## Arabidopsis thaliana PUB41 U-box domain-containing protein 41 [Q0WUF6]

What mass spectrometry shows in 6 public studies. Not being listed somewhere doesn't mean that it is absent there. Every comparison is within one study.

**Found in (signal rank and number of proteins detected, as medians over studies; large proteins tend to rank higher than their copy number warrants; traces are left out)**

• root [rank 3700 of 7800 (2 studies, 2300 to 5100)]
• seed [rank 4700 of 7800 (1 study)]

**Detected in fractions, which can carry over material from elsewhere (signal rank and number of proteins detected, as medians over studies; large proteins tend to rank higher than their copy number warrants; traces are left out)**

• cultured cells, clathrin-coated vesicles [rank 890 of 3400 (1 study)]

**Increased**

• nitrogen starvation vs control with nitrogen [Arabidopsis thaliana Col-0 plants]: 2.3x (n=4)
• nitrogen starvation vs control with nitrogen, in atg5 knockout [Arabidopsis thaliana plants]: 2.4x (n=4)
• nitrogen starvation vs control with nitrogen, in atg7 knockout [Arabidopsis thaliana plants]: 2.4x (n=4)
• nitrogen starvation vs control with nitrogen, in atg8 nine-gene mutant [Arabidopsis thaliana plants]: 2.5x (n=4)

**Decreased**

• imbibed (48 h) vs after-ripened seeds, monosomal fraction [seeds of Arabidopsis thaliana accession Cvi-0]: 4.8x (n=3)
• carbon starvation vs control with carbon [Arabidopsis thaliana Col-0 plants]: 2.7x (n=4)